## PF3D7_0104500 (Uncharacterized protein), Plasmodium falciparum

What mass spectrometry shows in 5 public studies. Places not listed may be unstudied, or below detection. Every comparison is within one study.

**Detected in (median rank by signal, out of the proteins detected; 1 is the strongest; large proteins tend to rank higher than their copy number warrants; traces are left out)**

stage V gametocytes: rank 380 of 2300 (1 study)
asexual blood stage (Plasmodium falciparum with Homo sapiens): rank 650 of 5900 (1 study)
cultured cells: rank 830 of 3800 (2 studies, 810 to 850)
cultured cells (Plasmodium falciparum with Homo sapiens): rank 1000 of 2600 (1 study)
gametocytes: rank 2200 of 4300 (1 study)